**CCS – Copper chaperone for superoxide dismutase, chloroplastic in Oryza sativa**

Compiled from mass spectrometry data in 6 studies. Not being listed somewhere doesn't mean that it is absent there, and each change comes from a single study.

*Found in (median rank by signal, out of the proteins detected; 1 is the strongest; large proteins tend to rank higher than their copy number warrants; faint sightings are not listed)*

leaf [#1100 of 5200 (4 studies, 740 to 2700)]
leaf (Oryza sativa with Magnaporthe oryzae) [#1000 of 2300 (1 study)]
cultured cells [#1100 of 1900 (1 study)]
seed [#2000 of 6000 (1 study)]
shoot [#2300 of 4300 (1 study)]
shoot (Oryza sativa with Rhizoctonia solani) [#2300 of 4300 (1 study)]

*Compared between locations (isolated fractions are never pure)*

Oryza sativa | seed vs leaf | 1.9x lower (n=3)